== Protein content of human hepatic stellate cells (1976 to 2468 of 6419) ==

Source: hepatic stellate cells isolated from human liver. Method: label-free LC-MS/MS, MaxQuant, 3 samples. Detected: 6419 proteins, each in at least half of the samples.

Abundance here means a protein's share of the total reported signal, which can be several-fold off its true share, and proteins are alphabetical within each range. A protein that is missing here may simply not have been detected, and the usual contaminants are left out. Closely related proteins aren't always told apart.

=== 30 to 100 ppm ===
- PRA1 family protein (A6NM71)
- AAK1
- ABCF2
- ABCF3
- ABHD16A
- ACAD11
- ACAT2
- ACOT8
- ACTL6A
- ADAM12
- ADGRE5
- ADSL
- AGL
- AHSA1
- AK1
- AKAP9
- AKR7A2
- ALDH16A1
- ALDOC
- ANKRD13A
- AP3S1
- API5
- APOC2
- ARAF
- ARF5
- ARFGEF1
- ARFIP1
- ARGLU1
- ARHGAP17
- ARHGEF40
- ARHGEF7
- ARMCX1
- ARMH3
- ARSA
- ARSB
- ASL
- ATL1
- ATP13A3
- BCAT1
- BCS1L
- BET1
- BLMH
- BLVRB
- BOP1
- CARMIL1
- CASK
- CBS
- CBX3
- CCAR1
- CCDC22
- CCDC6
- CD248
- CD2AP
- CDC42EP1
- CDK7
- CEBPZ
- CES2
- CHID1
- CHMP5
- CHPF
- CHPF2
- CHST14
- CLCN3
- CLN3
- CNIH4
- CNPY3
- CNPY4
- COG7
- COL2A1
- COPS3
- COPS5
- COPS7A
- COX20
- COX7C
- CPPED1
- CPSF1
- CREG1
- CRKL
- CSNK1A1
- CSNK2A2
- CTIF
- CTTNBP2NL
- CUL1
- CUL2
- CUL4A
- CUL5
- CUTA
- CYB561A3
- CYBB
- CYBRD1
- DAPK3
- DBT
- DCLK1
- DCN
- DCPS
- DDX24
- DDX42
- DDX54
- DES
- DGAT1
- DIAPH1
- DLGAP4
- DNAJB1
- DNAJB4
- DNAJC7
- DNAJC8
- DPP7
- DRG1
- EBNA1BP2
- ECI1
- EEF1E1
- EFL1
- EHD3
- EIF1AX/EIF1AY
- EIF2AK3
- EIF2B3
- EIF2B4
- ELMOD2
- ELOVL1
- EMC4
- EPS15
- EPS15L1
- ERC1
- ERLEC1
- EXOC2
- EXOC3
- FAM177A1
- FAM8A1
- FARP1
- FBLL1
- FCGRT
- FDFT1
- FERMT3
- FKBP7
- FKBP8
- FNDC3A
- FRYL
- FXR2
- FYCO1
- GEMIN4
- GEMIN5
- GGH
- GGT1/GGT3P/GGT2P
- GHDC
- GIGYF2
- GNG2
- GNL1
- GNPAT
- GNPNAT1
- GOLGA5
- GOLM1
- GOLM2
- GOPC
- GOSR2
- GPC1
- GPR108
- GPX7
- GSS
- DnaJ homolog subfamily C member 14 (H0YHG0)
- H1-10
- H3C15
- HACD2
- HCCS
- HDGFL2
- HEATR5A
- HERC4
- HKDC1
- HLA-C
- HPCAL1/HPCA
- HSPA13
- ICMT
- IDH3G
- IFI35
- IKBKB
- IPO9
- IST1
- ITGB2
- ITPR3
- JAGN1
- KIF2A
- KYAT3
- LAMTOR2
- LANCL1
- LANCL2
- LAPTM4A
- LAS1L
- LDLR
- LEMD3
- LIPA
- LMAN2L
- LRP10
- LRRC8A
- LUC7L3
- MAGED2
- MAIP1
- MAN2B2
- MANBA
- MAP2K1
- MAPK3
- MAPRE2
- MARCKSL1
- ME1
- MEAK7
- MECP2
- METAP1
- MFN2
- MGAT2
- MGLL
- MGST2
- MIA2
- MICOS10
- MLKL
- MMGT1
- MPST
- MPV17
- MRPL1
- MRPL15
- MRPL23
- MRPL37
- MRPL4
- MRPL44
- MRPL45
- MRPS27
- MRPS34
- MTA2
- MTAP
- MTOR
- MTPAP
- MTPN
- MTREX
- MYO1F
- NAGA
- NAP1L4
- NASP
- NDUFA12
- NDUFAB1
- NDUFB1
- NDUFB9
- NDUFS8
- NECTIN2
- NEK9
- NF1
- NFASC
- NFIC
- NFS1
- NIT2
- NLN
- NOC2L
- NOC3L
- NOL10
- NOL6
- NOTCH2
- NRDC
- NRP1
- NT5C2
- NUP153
- NUP160
- NUP188
- NUP214
- NUP88
- OCIAD2
- ODR4
- OGT
- ORMDL3
- OSBP
- OSTF1
- PABPN1
- PAFAH1B2
- PAIP1
- PAM
- PAPSS1
- PCCA
- PCNA
- PCYT1A
- PDCD10
- PDCD6
- PDLIM2
- PDXDC1
- PELO
- PEX14
- PFAS
- PFDN1
- PFDN6
- PGM2
- PHLDB1
- PI4KA
- PIGK
- PIK3C2A
- PIP4K2B
- PLAT
- PLCB3
- PLPP3
- PLRG1
- PLSCR3
- PLSCR4
- PLXDC2
- PLXNA1
- PNP
- PNPO
- POFUT1
- POLG
- POLR2A
- POLR2H
- PPFIA1
- PPID
- PPM1F
- PPM1G
- PPP2R5D
- PPP2R5E
- PPP6C
- PPP6R3
- PRKAA1
- PRKRA
- PROCR
- PRPF3
- PRPF31
- PSMD10
- PSMD14
- PTCD3
- PTDSS1
- PTDSS2
- PTGFRN
- PTPN11
- PXN
- QPRT
- RAB23
- RAB34
- RAB4A
- RAB5B
- RAP1GDS1
- RBM25
- RBM28
- RBMS2
- RCC1
- RELCH
- RFT1
- RHOG
- RIC8A
- RMDN1
- RNF170
- RO60
- ROCK1
- RP2
- RPS29
- RRP1B
- RTN2
- RUSF1
- SAFB
- SAMHD1
- SART1
- SBF1
- SCD
- SCO1
- SCRIB
- SCYL2
- SDHC
- SDHD
- SEC24B
- SEPTIN8
- SERPINB1
- SERPINB9
- SF3A2
- SH2D4A
- SH3BP4
- SIDT2
- SIL1
- SLC16A2
- SLC27A4
- SLC31A1
- SLC38A1
- SLC44A1
- SLC7A5
- SLC9A1
- SMARCA2
- SMC3
- SMPD1
- SMURF2
- SNRPC
- SNX8
- SPART
- SPR
- SPRYD4
- SPTLC2
- STAT6
- STK10
- STK11IP
- STK24
- STRN3
- STUB1
- STX4
- STX5
- STX8
- STXBP3
- STXBP5
- SUGT1
- SUN1
- SUPT5H
- SVEP1
- TACO1
- TAF15
- TBC1D9B
- TBCA
- TBL3
- TBRG4
- TEP1
- TES
- TEX264
- TFPI2
- TGFBI
- THEM6
- TIAL1
- TIMM13
- TJP2
- TMBIM1
- TMBIM6
- TMED4
- TMEM104
- TMEM19
- TMEM205
- TMEM245
- TMEM63A
- TMEM65
- TMT1A
- TMX4
- TNFAIP2
- TNPO3
- TNS3
- TOLLIP
- TOM1
- TOMM20
- TOMM22
- TOMM7
- TOR1B
- TRA2A
- TRIM56
- TRIP11
- TRMT10C
- TTLL12
- UBAC2
- UBE2J1
- UBE2L3
- UBE2M
- UBE3C
- UBE4A
- UFC1
- UFD1
- UGGT2
- UGT1A1
- UROD
- USP15
- UTP15
- VAC14
- VASN
- VMA21
- VPS11
- VPS28
- VPS35L
- VPS4B
- VPS51
- VTA1
- VWA8
- WDR18
- WDR36
- XPNPEP1
- YARS2
- YES1
- YIPF3
- YLPM1
- ZC3H18

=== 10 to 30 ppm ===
- BIRC6
- CDC42BPA
- CDS2
- CDV3
- CRIM1
- CYB561D2
- DARS2
- DNAAF10
- DNAJC25
- EXOC6B
- GIT2
- INPPL1
- ISOC2
- LARP7
- MAT2B
- MCCC1
- MRPL19
- NLRX1
- SMPD4
- STXBP1
- TCF25
- VPS26B
- WDR77
- ZNF326